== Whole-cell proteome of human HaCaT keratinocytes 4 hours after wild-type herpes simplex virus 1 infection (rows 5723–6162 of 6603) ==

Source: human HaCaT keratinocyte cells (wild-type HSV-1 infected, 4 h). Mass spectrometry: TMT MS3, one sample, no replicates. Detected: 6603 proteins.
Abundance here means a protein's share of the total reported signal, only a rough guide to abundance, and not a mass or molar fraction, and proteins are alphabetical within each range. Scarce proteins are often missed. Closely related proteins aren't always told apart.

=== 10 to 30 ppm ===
- AAMDC
- ABHD17C
- ABHD2
- ABHD6
- ACAD8
- ACD
- ADAM8
- ADAT3
- ADCY3
- ADCY9
- AGGF1
- AHDC1
- ALG11
- ALKBH1
- ALS2
- AMBRA1
- ANAPC13
- ANKRD13A
- ANKRD2
- ANTKMT
- ANTXR2
- AP1S2
- APPL1
- APPL2
- ARAP3
- ARHGAP19
- ARHGAP27
- ARID5B
- ARL15
- ARL8A
- ASAP3
- ASB9
- ATF1
- ATM
- ATP5MF
- ATP6V1F
- ATXN1L
- BACH1
- BCKDK
- BCL7B
- BICRA
- BID
- BLOC1S1
- BMAL1
- BMP1
- BORA
- BRIP1
- BSDC1
- C11orf68
- C15orf39
- C19orf25
- C1orf122
- C1orf174
- CA13
- CAMKK1
- CASP10
- CASP2
- CAV2
- CBFA2T2
- CBX6
- CCDC167
- CCDC82
- CCND1
- CCS
- CD99L2
- CDAN1
- CDC34
- CDC42EP5
- CDK11A
- CEP57
- CEP83
- CHAC2
- CHCHD5
- CHST11
- CHST14
- CHURC1
- CINP
- CIR1
- CISD3
- CLDN7
- CLIC3
- CLIC6
- COA5
- COMMD8
- COMMD9
- COP1
- COPRS
- COQ7
- COX20
- CPEB2
- CRBN
- CRIPT
- CRY1
- CSPP1
- CUEDC2
- CYBA
- CYTH3
- D2HGDH
- DAPK3
- DBF4
- DCLRE1B
- DHX34
- DMAC2L
- DPH7
- DPP7
- DYNC2I1
- EEIG1
- EEIG2
- EFCAB7
- EFR3A
- EI24
- EIF2AK1
- ELP6
- ENDOG
- EPHA1
- EPHA4
- ERCC6L2
- FANCA
- FASTKD5
- FBLN1
- FBXL20
- FBXL6
- FBXO11
- FBXO3
- FBXW9
- FCHSD2
- FHIP1B
- FLCN
- FLRT3
- FNTB
- FOSL2
- FRMD6
- FRS2
- FST
- GALNS
- GALNT1
- GALNT4
- GATAD1
- GATD1
- GCNT1
- GDPD3
- GFER
- GID8
- GLRX
- GNB3
- GNG10
- GPRC5A
- GREB1L
- GRPEL2
- GSKIP
- GTSE1
- GULP1
- HES1
- HIF1AN
- HMCN1
- HMGXB3
- HS2ST1
- HTRA2
- HYPK
- ICE1
- ID1
- IFFO2
- IFT20
- IFT25
- IGFBP2
- IGFBP3
- INPP4A
- IQSEC1
- IRF5
- IRS1
- ITGB8
- JADE2
- JMY
- JTB
- JUN
- KAT2A
- KATNAL1
- KHDC4
- KIAA0586
- KIAA0753
- KIRREL1
- KITLG
- KIZ
- KLHL7
- KLK10
- KRAS
- LAMP2
- LGMN
- LIAT1
- LIPA
- LRRC14
- LRRC45
- LSM5
- LYSMD2
- LZTS2
- MAB21L4
- MAN1B1
- MANBA
- MANBAL
- MAP2K6
- MARCHF5
- MARF1
- MARVELD2
- MAZ
- MCAM
- MCM8
- MCM9
- MCRIP2
- MCTP2
- MEA1
- MED10
- MED20
- MED31
- METTL17
- MFF
- MGAT2
- MIB2
- MICAL1
- MITD1
- MLXIP
- MOCS2
- MON1B
- MRM2
- MRNIP
- MRPL35
- MTF1
- MTFMT
- MUC16
- MUC19
- MUTYH
- MYH3
- MYLK
- MZT1
- NAA20
- NBEAL2
- NDRG2
- NDUFS8
- NEB
- NEK1
- NEK4
- NEU1
- NEURL4
- NFIC
- NHEJ1
- NKAP
- NKAPD1
- NOP9
- NPHP3
- NR2C2
- NSUN4
- NTAQ1
- NTN4
- NUDT4
- ORC4
- PAN2
- PARL
- PCGF5
- PCGF6
- PCIF1
- PDSS1
- PDSS2
- PDXP
- PDZK1
- PGAP4
- PHACTR2
- PHF23
- PHYH
- PIAS2
- PIGO
- PIK3C2B
- PIK3R1
- PISD
- PITPNM1
- PKIG
- PKNOX1
- PLA2G15
- PLA2G4A
- PLEKHF1
- PLIN2
- PNPLA4
- POLE3
- POLG
- POLR1H
- POSTN
- PPM1H
- PPP1R11
- PPP2CA
- PPP2R3B
- PRAF2
- PRDM10
- PRKCA
- PRR14L
- PRUNE1
- PSMB9
- PTBP2
- PTEN
- PTOV1
- PTPN14
- PTPN18
- RAB27B
- RAB31
- RAB33B
- RABIF
- RAD51
- RAD54L2
- RAD9A
- RANBP6
- RASSF1
- RBFA
- RBKS
- RBM47
- RCC1L
- REEP4
- RER1
- RFT1
- RIN3
- RNASEH1
- RNASEH2C
- RNF13
- RNF5
- RPL36A
- RPL37
- RPP21
- RSPRY1
- RSRC1
- RTTN
- RUFY3
- RWDD3
- S100P
- SCAPER
- SCARB1
- SDF2
- SELENOF
- SENP8
- SFR1
- SH3KBP1
- SHB
- SLC20A1
- SLC25A15
- SLC25A20
- SLC25A36
- SLC33A1
- SLC35A1
- SLC43A3
- SLC67A1
- SLCO3A1
- SMDT1
- SMPD2
- SNX15
- SOCS2
- SOCS6
- SPATA20
- SPC25
- STARD7
- STIL
- STK11
- STK17A
- STMN3
- SVBP
- TAF10
- TBC1D13
- TCEA2
- TCEAL1
- TCHP
- TDRP
- TEAD3
- TEFM
- TEX264
- TFPT
- THUMPD2
- TIA1
- TICAM2
- TMEM126B
- TMEM185B
- TMEM223
- TMEM237
- TMEM245
- TMEM51
- TMEM68
- TMPRSS4
- TMUB1
- TNFRSF12A
- TNFRSF21
- TNK2
- TNKS
- TOB1
- TRAM1
- TRAPPC6B
- TREX1
- TRIM14
- TRIM62
- TRIM65
- TRMT61B
- TSC22D2
- TSPAN1
- TSPAN14
- TSTD2
- TTC14
- TTC3
- TTC39C
- TTLL5
- TUBGCP4
- TUSC2
- TXNDC16
- TXNRD3
- TYK2
- UBA7
- UBAC2
- UBTD2
- UQCC2
- USP13
- USP32
- USP38
- USP53
- USP6NL
- UVRAG
- VAMP2
- VAMP7
- VMA22
- VPS28
- VPS37C
- WASH6P
- WDFY1
- WDR19
- WDR20
- WDR54
- WDR6
- XYLB
- YIPF4
- ZBTB7A
- ZC3H12A
- ZFHX4
- ZFPL1
- ZHX3
- ZNF281
- ZNF407
- ZNF428
- ZNF511
- ZNF692
- ZZZ3